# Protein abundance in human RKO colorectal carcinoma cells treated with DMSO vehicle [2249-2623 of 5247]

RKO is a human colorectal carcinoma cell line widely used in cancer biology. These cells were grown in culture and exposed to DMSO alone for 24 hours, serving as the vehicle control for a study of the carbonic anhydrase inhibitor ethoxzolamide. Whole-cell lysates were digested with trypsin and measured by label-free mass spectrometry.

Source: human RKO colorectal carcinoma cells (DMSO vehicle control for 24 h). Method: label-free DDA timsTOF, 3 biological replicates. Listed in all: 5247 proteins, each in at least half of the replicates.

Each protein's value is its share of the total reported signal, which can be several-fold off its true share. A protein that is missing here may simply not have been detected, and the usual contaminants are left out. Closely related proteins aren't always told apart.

ATP5F1D, ATP synthase F(1) complex subunit delta, mitochondrial | 62 ppm
CHAF1B, Chromatin assembly factor 1 subunit B | 61 ppm
PGLS, 6-phosphogluconolactonase | 61 ppm
S100A11, Protein S100-A11 | 61 ppm
EIF3K, Eukaryotic translation initiation factor 3 subunit K | 61 ppm
MTX1, Metaxin-1 | 61 ppm
RRM2B, Ribonucleoside-diphosphate reductase subunit M2 B | 61 ppm
TDP2, Tyrosyl-DNA phosphodiesterase 2 | 61 ppm
CARS2, Probable cysteine--tRNA ligase, mitochondrial | 61 ppm
IPO8, Importin-8 | 61 ppm
THEM6, Protein THEM6 | 61 ppm
UBE4A, Ubiquitin conjugation factor E4 A | 61 ppm
CAMK2D, Calcium/calmodulin-dependent protein kinase type II subunit delta | 61 ppm
TBC1D4, TBC1 domain family member 4 | 61 ppm
LNPEP, Leucyl-cystinyl aminopeptidase | 61 ppm
GET3, ATPase GET3 | 61 ppm
EGLN1, Egl nine homolog 1 | 61 ppm
TMEM205, Transmembrane protein 205 | 61 ppm
DHCR24, Delta(24)-sterol reductase | 61 ppm
PHF12, PHD finger protein 12 | 61 ppm
REPS1, RalBP1-associated Eps domain-containing protein 1 | 61 ppm
HMOX2, Heme oxygenase 2 | 61 ppm
POLR2E, DNA-directed RNA polymerases I, II, and III subunit RPABC1 | 61 ppm
ALDH3A2, Aldehyde dehydrogenase family 3 member A2 | 61 ppm
PALM2AKAP2, PALM2-AKAP2 fusion protein | 61 ppm
PTK7, Inactive tyrosine-protein kinase 7 | 61 ppm
OXR1, Oxidation resistance protein 1 | 61 ppm
MORC2, ATPase MORC2 | 61 ppm
GNPAT, Dihydroxyacetone phosphate acyltransferase | 61 ppm
YTHDC1, YTH domain-containing protein 1 | 60 ppm
RSL24D1, Probable ribosome biogenesis protein RLP24 | 60 ppm
GABARAPL2, Gamma-aminobutyric acid receptor-associated protein-like 2 | 60 ppm
CDC123, Translation initiation factor eIF2 assembly protein | 60 ppm
CDK5, Cyclin-dependent kinase 5 | 60 ppm
ALDH4A1, Delta-1-pyrroline-5-carboxylate dehydrogenase, mitochondrial | 60 ppm
CLCC1, Chloride channel CLIC-like protein 1 | 60 ppm
PELO, Protein pelota homolog | 60 ppm
SMG1, Serine/threonine-protein kinase SMG1 | 60 ppm
ARFGAP2, ADP-ribosylation factor GTPase-activating protein 2 | 60 ppm
HIGD1A, HIG1 domain family member 1A, mitochondrial | 60 ppm
DSG2, Desmoglein-2 | 60 ppm
UTP11, Probable U3 small nucleolar RNA-associated protein 11 | 60 ppm
PIK3C2A, Phosphatidylinositol 4-phosphate 3-kinase C2 domain-containing subunit alpha | 60 ppm
AFDN, Afadin | 60 ppm
ILKAP, Integrin-linked kinase-associated serine/threonine phosphatase 2C | 60 ppm
MAPKAPK3, MAP kinase-activated protein kinase 3 | 60 ppm
RAD50, DNA repair protein RAD50 | 60 ppm
PARD3, Partitioning defective 3 homolog | 60 ppm
WAPL, Wings apart-like protein homolog | 60 ppm
CNOT9, CCR4-NOT transcription complex subunit 9 | 59 ppm
PXN, Paxillin | 59 ppm
TMEM209, Transmembrane protein 209 | 59 ppm
IWS1, Protein IWS1 homolog | 59 ppm
KIF21A, Kinesin-like protein KIF21A | 59 ppm
NAE1, NEDD8-activating enzyme E1 regulatory subunit | 59 ppm
CFAP20, Cilia- and flagella-associated protein 20 | 59 ppm
NIPSNAP1, Protein NipSnap homolog 1 | 59 ppm
MED17, Mediator of RNA polymerase II transcription subunit 17 | 59 ppm
PSMF1, Proteasome inhibitor PI31 subunit | 59 ppm
DNAJB4, DnaJ homolog subfamily B member 4 | 59 ppm
BCAP29, B-cell receptor-associated protein 29 | 59 ppm
ASAP1, Arf-GAP with SH3 domain, ANK repeat and PH domain-containing protein 1 | 59 ppm
P3H1, Prolyl 3-hydroxylase 1 | 59 ppm
CWC22, Pre-mRNA-splicing factor CWC22 homolog | 59 ppm
PITPNA, Phosphatidylinositol transfer protein alpha isoform | 59 ppm
UBE2O, (E3-independent) E2 ubiquitin-conjugating enzyme | 59 ppm
CRYBG3, Very large A-kinase anchor protein | 59 ppm
AP3D1, AP-3 complex subunit delta-1 | 59 ppm
USP47, Ubiquitin carboxyl-terminal hydrolase 47 | 59 ppm
CBX1, Chromobox protein homolog 1 | 59 ppm
NUP160, Nuclear pore complex protein Nup160 | 59 ppm
ABCB7, Iron-sulfur clusters transporter ABCB7, mitochondrial | 59 ppm
RBM42, RNA-binding protein 42 | 59 ppm
NIP7, 60S ribosome subunit biogenesis protein NIP7 homolog | 59 ppm
MCAT, Malonyl-CoA-acyl carrier protein transacylase, mitochondrial | 58 ppm
EIF1, Eukaryotic translation initiation factor 1 | 58 ppm
PACSIN3, Protein kinase C and casein kinase substrate in neurons protein 3 | 58 ppm
KIN, DNA/RNA-binding protein KIN17 | 58 ppm
CAB39, Calcium-binding protein 39 | 58 ppm
CPT2, Carnitine O-palmitoyltransferase 2, mitochondrial | 58 ppm
UAP1L1, UDP-N-acetylhexosamine pyrophosphorylase-like protein 1 | 58 ppm
OXSM, 3-oxoacyl-[acyl-carrier-protein] synthase, mitochondrial | 58 ppm
GPHN, Gephyrin | 58 ppm
WDR44, WD repeat-containing protein 44 | 58 ppm
CUX1, Homeobox protein cut-like 1 | 58 ppm
PRRC1, Protein PRRC1 | 58 ppm
DRAP1, Dr1-associated corepressor | 58 ppm
MTIF2, Translation initiation factor IF-2, mitochondrial | 58 ppm
GADD45GIP1, Large ribosomal subunit protein mL64 | 58 ppm
PSMD9, 26S proteasome non-ATPase regulatory subunit 9 | 58 ppm
ARIH2, E3 ubiquitin-protein ligase ARIH2 | 58 ppm
ANKRD28, Serine/threonine-protein phosphatase 6 regulatory ankyrin repeat subunit A | 58 ppm
ABT1, Activator of basal transcription 1 | 58 ppm
PPIL1, Peptidyl-prolyl cis-trans isomerase-like 1 | 58 ppm
NVL, Nuclear valosin-containing protein-like | 58 ppm
MRPS17, Small ribosomal subunit protein uS17m | 58 ppm
TRA2A, Transformer-2 protein homolog alpha | 58 ppm
METTL2B, tRNA N(3)-cytidine methyltransferase METTL2B | 57 ppm
SUCLG2, Succinate--CoA ligase [GDP-forming] subunit beta, mitochondrial | 57 ppm
UPF2, Regulator of nonsense transcripts 2 | 57 ppm
MPST, 3-mercaptopyruvate sulfurtransferase | 57 ppm
SOWAHC, Ankyrin repeat domain-containing protein SOWAHC | 57 ppm
GTPBP1, GTP-binding protein 1 | 57 ppm
PDCD5, Programmed cell death protein 5 | 57 ppm
GNG5, Guanine nucleotide-binding protein G(I)/G(S)/G(O) subunit gamma-5 | 57 ppm
CUL4A, Cullin-4A | 57 ppm
BLVRB, Flavin reductase (NADPH) | 57 ppm
PRKCI, Protein kinase C iota type | 57 ppm
LSM14A, Protein LSM14 homolog A | 57 ppm
DCXR, L-xylulose reductase | 57 ppm
MAPK8, Mitogen-activated protein kinase 8 | 57 ppm
UTRN, Utrophin | 57 ppm
PAFAH1B3, Platelet-activating factor acetylhydrolase IB subunit alpha1 | 57 ppm
TTI1, TELO2-interacting protein 1 homolog | 57 ppm
UROD, Uroporphyrinogen decarboxylase | 57 ppm
CDCA5, Sororin | 57 ppm
ITGA5, Integrin alpha-5 | 57 ppm
PPP4R2, Serine/threonine-protein phosphatase 4 regulatory subunit 2 | 57 ppm
ERBIN, Erbin | 57 ppm
BLTP3A, Bridge-like lipid transfer protein family member 3A | 57 ppm
NT5DC1, 5'-nucleotidase domain-containing protein 1 | 57 ppm
PBK, Lymphokine-activated killer T-cell-originated protein kinase | 57 ppm
CSRP1, Cysteine and glycine-rich protein 1 | 57 ppm
TFB2M, Dimethyladenosine transferase 2, mitochondrial | 57 ppm
METAP2, Methionine aminopeptidase 2 | 57 ppm
WASF1, Actin-binding protein WASF1 | 57 ppm
RCC1L, RCC1-like G exchanging factor-like protein | 57 ppm
DUSP3, Dual specificity protein phosphatase 3 | 57 ppm
SPAG1, Sperm-associated antigen 1 | 56 ppm
CCDC137, Coiled-coil domain-containing protein 137 | 56 ppm
MYH1, Myosin-1 | 56 ppm
HMCES, Abasic site processing protein HMCES | 56 ppm
TP53RK, EKC/KEOPS complex subunit TP53RK | 56 ppm
POM121C, Nuclear envelope pore membrane protein POM 121C | 56 ppm
UBFD1, Ubiquitin domain-containing protein UBFD1 | 56 ppm
VTI1B, Vesicle transport through interaction with t-SNAREs homolog 1B | 56 ppm
MRPL9, Large ribosomal subunit protein bL9m | 56 ppm
LAMA4, Laminin subunit alpha-4 | 56 ppm
ZNRD2, Protein ZNRD2 | 56 ppm
SRSF10, Serine/arginine-rich splicing factor 10 | 56 ppm
BRI3BP, BRI3-binding protein | 56 ppm
GCDH, Glutaryl-CoA dehydrogenase, mitochondrial | 56 ppm
FAM133B, Protein FAM133B | 56 ppm
MRPS31, Small ribosomal subunit protein mS31 | 56 ppm
TM9SF4, Transmembrane 9 superfamily member 4 | 56 ppm
PPM1F, Protein phosphatase 1F | 56 ppm
CDC42BPA, Serine/threonine-protein kinase MRCK alpha | 56 ppm
RBBP7, Histone-binding protein RBBP7 | 56 ppm
SETD3, Actin-histidine N-methyltransferase | 56 ppm
NDUFC2, NADH dehydrogenase [ubiquinone] 1 subunit C2 | 56 ppm
SLC30A7, Zinc transporter 7 | 56 ppm
SEC24A, Protein transport protein Sec24A | 56 ppm
NRBP1, Nuclear receptor-binding protein | 56 ppm
COMT, Catechol O-methyltransferase | 56 ppm
EIF4A2, Eukaryotic initiation factor 4A-II | 56 ppm
APOO, MICOS complex subunit MIC26 | 55 ppm
GORASP2, Golgi reassembly-stacking protein 2 | 55 ppm
FHL2, Four and a half LIM domains protein 2 | 55 ppm
NAGK, N-acetyl-D-glucosamine kinase | 55 ppm
PWP1, Periodic tryptophan protein 1 homolog | 55 ppm
KGD4, Alpha-ketoglutarate dehydrogenase component 4 | 55 ppm
STAT5B, Signal transducer and activator of transcription 5B | 55 ppm
L2HGDH, L-2-hydroxyglutarate dehydrogenase, mitochondrial | 55 ppm
MRPS26, Small ribosomal subunit protein mS26 | 55 ppm
TTF1, Transcription termination factor 1 | 55 ppm
FAH, Fumarylacetoacetase | 55 ppm
KCTD5, BTB/POZ domain-containing protein KCTD5 | 55 ppm
HSF1, Heat shock factor protein 1 | 55 ppm
EXOC1, Exocyst complex component 1 | 55 ppm
ZC3H13, Zinc finger CCCH domain-containing protein 13 | 55 ppm
APOOL, MICOS complex subunit MIC27 | 55 ppm
VPS29, Vacuolar protein sorting-associated protein 29 | 55 ppm
TAF6, Transcription initiation factor TFIID subunit 6 | 55 ppm
ZNF280C, Zinc finger protein 280C | 55 ppm
RABEPK, Rab9 effector protein with kelch motifs | 55 ppm
CBX5, Chromobox protein homolog 5 | 55 ppm
CWC25, Pre-mRNA-splicing factor CWC25 homolog | 55 ppm
RPF1, Ribosome production factor 1 | 54 ppm
RBM19, Probable RNA-binding protein 19 | 54 ppm
ZNF326, DBIRD complex subunit ZNF326 | 54 ppm
DGAT1, Diacylglycerol O-acyltransferase 1 | 54 ppm
DNAJC17, DnaJ homolog subfamily C member 17 | 54 ppm
ANKMY2, Ankyrin repeat and MYND domain-containing protein 2 | 54 ppm
LMO7, LIM domain only protein 7 | 54 ppm
MRPS6, Small ribosomal subunit protein bS6m | 54 ppm
FYTTD1, UAP56-interacting factor | 54 ppm
THUMPD3, tRNA (guanine(6)-N(2))-methyltransferase THUMP3 | 54 ppm
RPS27L, Ribosomal protein eS27-like | 54 ppm
PNPLA6, Patatin-like phospholipase domain-containing protein 6 | 54 ppm
SNX9, Sorting nexin-9 | 54 ppm
GINS1, DNA replication complex GINS protein PSF1 | 54 ppm
ALCAM, CD166 antigen | 54 ppm
RUFY1, RUN and FYVE domain-containing protein 1 | 54 ppm
NDUFA12, NADH dehydrogenase [ubiquinone] 1 alpha subcomplex subunit 12 | 54 ppm
MCTS1, Malignant T-cell-amplified sequence 1 | 54 ppm
TOE1, Target of EGR1 protein 1 | 54 ppm
ATP6V1H, V-type proton ATPase subunit H | 54 ppm
ITGA2, Integrin alpha-2 | 54 ppm
CLTB, Clathrin light chain B | 54 ppm
AGPAT5, 1-acyl-sn-glycerol-3-phosphate acyltransferase epsilon | 54 ppm
AKR7A2, Aflatoxin B1 aldehyde reductase member 2 | 54 ppm
GCC2, GRIP and coiled-coil domain-containing protein 2 | 54 ppm
GALE, UDP-glucose 4-epimerase | 54 ppm
ATP6V1E1, V-type proton ATPase subunit E 1 | 54 ppm
RTKN, Rhotekin | 54 ppm
MRI1, Methylthioribose-1-phosphate isomerase | 54 ppm
LRRC58, Leucine-rich repeat-containing protein 58 | 54 ppm
GCLC, Glutamate--cysteine ligase catalytic subunit | 53 ppm
PPP4R1, Serine/threonine-protein phosphatase 4 regulatory subunit 1 | 53 ppm
RALA, Ras-related protein Ral-A | 53 ppm
MLKL, Mixed lineage kinase domain-like protein | 53 ppm
GSK3A, Glycogen synthase kinase-3 alpha | 53 ppm
MACROD1, ADP-ribose glycohydrolase MACROD1 | 53 ppm
GMDS, GDP-mannose 4,6 dehydratase | 53 ppm
GLYR1, Cytokine-like nuclear factor N-PAC | 53 ppm
YY1, Transcriptional repressor protein YY1 | 53 ppm
RNF114, E3 ubiquitin-protein ligase RNF114 | 53 ppm
QRICH1, Transcriptional regulator QRICH1 | 53 ppm
TM9SF2, Transmembrane 9 superfamily member 2 | 53 ppm
RAB11FIP5, Rab11 family-interacting protein 5 | 53 ppm
BLMH, Bleomycin hydrolase | 53 ppm
SOS1, Son of sevenless homolog 1 | 53 ppm
VPS52, Vacuolar protein sorting-associated protein 52 homolog | 53 ppm
PDLIM5, PDZ and LIM domain protein 5 | 53 ppm
CTDP1, RNA polymerase II subunit A C-terminal domain phosphatase | 53 ppm
TIMP1, Metalloproteinase inhibitor 1 | 53 ppm
EHMT2, Histone-lysine N-methyltransferase EHMT2 | 53 ppm
PPP3CA, Protein phosphatase 3 catalytic subunit alpha | 53 ppm
NOP9, Nucleolar protein 9 | 53 ppm
FMR1, Fragile X messenger ribonucleoprotein 1 | 53 ppm
ZMAT2, Zinc finger matrin-type protein 2 | 52 ppm
TMEM33, Transmembrane protein 33 | 52 ppm
LPIN1, Phosphatidate phosphatase LPIN1 | 52 ppm
HTRA2, Serine protease HTRA2, mitochondrial | 52 ppm
ORC3, Origin recognition complex subunit 3 | 52 ppm
DLGAP4, Disks large-associated protein 4 | 52 ppm
CDK5RAP3, CDK5 regulatory subunit-associated protein 3 | 52 ppm
SIPA1L1, Signal-induced proliferation-associated 1-like protein 1 | 52 ppm
XPO4, Exportin-4 | 52 ppm
ANAPC7, Anaphase-promoting complex subunit 7 | 52 ppm
ASPSCR1, Tether containing UBX domain for GLUT4 | 52 ppm
BUB1, Mitotic checkpoint serine/threonine-protein kinase BUB1 | 52 ppm
GCLM, Glutamate--cysteine ligase regulatory subunit | 52 ppm
LSM2, U6 snRNA-associated Sm-like protein LSm2 | 52 ppm
MAPK13, Mitogen-activated protein kinase 13 | 52 ppm
FRMD4A, FERM domain-containing protein 4A | 52 ppm
SRA1, Steroid receptor RNA activator 1 | 52 ppm
BABAM1, BRISC and BRCA1-A complex member 1 | 52 ppm
PIK3R4, Phosphoinositide 3-kinase regulatory subunit 4 | 52 ppm
MRPL17, Large ribosomal subunit protein bL17m | 52 ppm
IMP4, U3 small nucleolar ribonucleoprotein protein IMP4 | 52 ppm
TONSL, Tonsoku-like protein | 51 ppm
EIF2B1, Translation initiation factor eIF2B subunit alpha | 51 ppm
HEBP1, Heme-binding protein 1 | 51 ppm
STK26, Serine/threonine-protein kinase 26 | 51 ppm
MRPS15, Small ribosomal subunit protein uS15m | 51 ppm
DYNC1LI2, Cytoplasmic dynein 1 light intermediate chain 2 | 51 ppm
DNAJC5, DnaJ homolog subfamily C member 5 | 51 ppm
YRDC, Threonylcarbamoyl-AMP synthase | 51 ppm
SPINT1, Kunitz-type protease inhibitor 1 | 51 ppm
RIOK3, Serine/threonine-protein kinase RIO3 | 51 ppm
DNAJB12, DnaJ homolog subfamily B member 12 | 51 ppm
VAV2, Guanine nucleotide exchange factor VAV2 | 51 ppm
EP400, E1A-binding protein p400 | 51 ppm
UTP3, Something about silencing protein 10 | 51 ppm
HMGCS1, Hydroxymethylglutaryl-CoA synthase, cytoplasmic | 51 ppm
GCC1, GRIP and coiled-coil domain-containing protein 1 | 51 ppm
HIRA, Protein HIRA | 51 ppm
CBFB, Core-binding factor subunit beta | 51 ppm
NUDT19, Acyl-coenzyme A diphosphatase NUDT19 | 51 ppm
STAG1, Cohesin subunit SA-1 | 51 ppm
CACTIN, Splicing factor Cactin | 51 ppm
FXR1, RNA-binding protein FXR1 | 51 ppm
WDR76, WD repeat-containing protein 76 | 51 ppm
RIN1, Ras and Rab interactor 1 | 51 ppm
YARS2, Tyrosine--tRNA ligase, mitochondrial | 51 ppm
TRIP4, Activating signal cointegrator 1 | 50 ppm
PEX14, Peroxisomal membrane protein PEX14 | 50 ppm
TMED7, Transmembrane emp24 domain-containing protein 7 | 50 ppm
FOXRED1, FAD-dependent oxidoreductase domain-containing protein 1 | 50 ppm
AGFG1, Arf-GAP domain and FG repeat-containing protein 1 | 50 ppm
PICALM, Phosphatidylinositol-binding clathrin assembly protein | 50 ppm
APIP, Methylthioribulose-1-phosphate dehydratase | 50 ppm
SDSL, Serine dehydratase-like | 50 ppm
MRPL14, Large ribosomal subunit protein uL14m | 50 ppm
TARS2, Threonine--tRNA ligase, mitochondrial | 50 ppm
CORO2B, Coronin-2B | 50 ppm
PRPF38B, Pre-mRNA-splicing factor 38B | 50 ppm
TSPYL1, Testis-specific Y-encoded-like protein 1 | 50 ppm
SSH3, Protein phosphatase Slingshot homolog 3 | 50 ppm
SLC35B2, Adenosine 3'-phospho 5'-phosphosulfate transporter 1 | 50 ppm
NRDC, Nardilysin | 50 ppm
GTF2F2, General transcription factor IIF subunit 2 | 50 ppm
CEP131, Centrosomal protein of 131 kDa | 50 ppm
PAIP1, Polyadenylate-binding protein-interacting protein 1 | 50 ppm
FNDC3A, Fibronectin type-III domain-containing protein 3A | 50 ppm
ARMC6, Armadillo repeat-containing protein 6 | 50 ppm
HCCS, Holocytochrome c-type synthase | 50 ppm
POLR1F, DNA-directed RNA polymerase I subunit RPA43 | 50 ppm
OTUD4, OTU domain-containing protein 4 | 50 ppm
PREPL, Prolyl endopeptidase-like | 49 ppm
GET4, Golgi to ER traffic protein 4 homolog | 49 ppm
SEPHS1, Selenide, water dikinase 1 | 49 ppm
MAGED2, Melanoma-associated antigen D2 | 49 ppm
MSI1, RNA-binding protein Musashi homolog 1 | 49 ppm
SETD7, Histone-lysine N-methyltransferase SETD7 | 49 ppm
TMED2, Transmembrane emp24 domain-containing protein 2 | 49 ppm
BTF3L4, Transcription factor BTF3 homolog 4 | 49 ppm
BST2, Bone marrow stromal antigen 2 | 49 ppm
ARHGEF12, Rho guanine nucleotide exchange factor 12 | 49 ppm
SERPINE1, Plasminogen activator inhibitor 1 | 49 ppm
FKBP2, Peptidyl-prolyl cis-trans isomerase FKBP2 | 49 ppm
PFKFB3, 6-phosphofructo-2-kinase/fructose-2,6-bisphosphatase 3 | 49 ppm
STAMBP, STAM-binding protein | 49 ppm
ZEB1, Zinc finger E-box-binding homeobox 1 | 49 ppm
ESYT2, Extended synaptotagmin-2 | 49 ppm
CORO7, Coronin-7 | 49 ppm
CHTF18, Chromosome transmission fidelity protein 18 homolog | 49 ppm
CAAP1, Caspase activity and apoptosis inhibitor 1 | 49 ppm
DAXX, Death domain-associated protein 6 | 49 ppm
SLAIN2, SLAIN motif-containing protein 2 | 49 ppm
PVR, Poliovirus receptor | 49 ppm
MCM3AP, Germinal-center associated nuclear protein | 49 ppm
RBMXL1, RNA binding motif protein, X-linked-like-1 | 49 ppm
PTPN7, Tyrosine-protein phosphatase non-receptor type 7 | 49 ppm
CDK9, Cyclin-dependent kinase 9 | 49 ppm
MRPL44, Large ribosomal subunit protein mL44 | 49 ppm
KATNA1, Katanin p60 ATPase-containing subunit A1 | 49 ppm
EXOSC5, Exosome complex component RRP46 | 49 ppm
SMURF2, E3 ubiquitin-protein ligase SMURF2 | 48 ppm
PRPF38A, Pre-mRNA-splicing factor 38A | 48 ppm
CDK5RAP1, Mitochondrial tRNA methylthiotransferase CDK5RAP1 | 48 ppm
CAP2, Adenylyl cyclase-associated protein 2 | 48 ppm
DMAP1, DNA methyltransferase 1-associated protein 1 | 48 ppm
MRPL47, Large ribosomal subunit protein uL29m | 48 ppm
THOC2, THO complex subunit 2 | 48 ppm
CLPTM1, Putative lipid scramblase CLPTM1 | 48 ppm
PLGRKT, Plasminogen receptor (KT) | 48 ppm
UBE3C, Ubiquitin-protein ligase E3C | 48 ppm
ISOC1, Isochorismatase domain-containing protein 1 | 48 ppm
WRNIP1, ATPase WRNIP1 | 48 ppm
KIF1B, Kinesin-like protein KIF1B | 48 ppm
POLG, DNA polymerase subunit gamma-1 | 48 ppm
YES1, Tyrosine-protein kinase Yes | 48 ppm
TLE3, Transducin-like enhancer protein 3 | 48 ppm
MAD2L1, Mitotic spindle assembly checkpoint protein MAD2A | 48 ppm
MVP, Major vault protein | 48 ppm
PPP6R3, Serine/threonine-protein phosphatase 6 regulatory subunit 3 | 48 ppm
NIT1, Deaminated glutathione amidase | 48 ppm
GTF2H3, General transcription factor IIH subunit 3 | 48 ppm
PURB, Transcriptional regulator protein Pur-beta | 48 ppm
SHPK, Sedoheptulokinase | 48 ppm
TRIM26, Tripartite motif-containing protein 26 | 48 ppm
NDRG1, Protein NDRG1 | 47 ppm
AAAS, Aladin | 47 ppm
PDHX, Pyruvate dehydrogenase protein X component, mitochondrial | 47 ppm
HEATR3, HEAT repeat-containing protein 3 | 47 ppm
RBPJ, Recombining binding protein suppressor of hairless | 47 ppm
IPO11, Importin-11 | 47 ppm
MPRIP, Myosin phosphatase Rho-interacting protein | 47 ppm
MRPL43, Large ribosomal subunit protein mL43 | 47 ppm
SDF2L1, Stromal cell-derived factor 2-like protein 1 | 47 ppm
NCBP3, Nuclear cap-binding protein subunit 3 | 47 ppm
CRYL1, Lambda-crystallin homolog | 47 ppm
TECR, Very-long-chain enoyl-CoA reductase | 47 ppm
CLASP2, CLIP-associating protein 2 | 47 ppm
CASP4, Caspase-4 | 47 ppm
TAOK1, Serine/threonine-protein kinase TAO1 | 47 ppm
RBBP5, Retinoblastoma-binding protein 5 | 47 ppm
ARHGEF16, Rho guanine nucleotide exchange factor 16 | 47 ppm
METTL16, RNA N(6)-adenosine-methyltransferase METTL16 | 47 ppm
AKAP17A, A-kinase anchor protein 17A | 47 ppm
TBCD, Tubulin-specific chaperone D | 47 ppm
ARF6, ADP-ribosylation factor 6 | 47 ppm
QTRT2, Queuine tRNA-ribosyltransferase accessory subunit 2 | 47 ppm